**sncg – Gamma-synuclein in Xenopus tropicalis**

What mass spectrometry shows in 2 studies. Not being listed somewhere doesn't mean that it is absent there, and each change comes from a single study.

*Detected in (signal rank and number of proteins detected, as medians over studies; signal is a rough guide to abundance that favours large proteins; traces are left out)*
* toe tip [#720 of 2300 (1 study)]
* back skin [#1200 of 2100 (1 study)]
* embryo [#1300 of 1900 (1 study)]

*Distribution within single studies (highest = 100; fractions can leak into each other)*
* toe tip 100, back skin 28, toe tip with claw 11

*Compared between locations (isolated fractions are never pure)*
* Xenopus tropicalis | clawless outer toe tips vs back skin | 3.2× higher (n=3)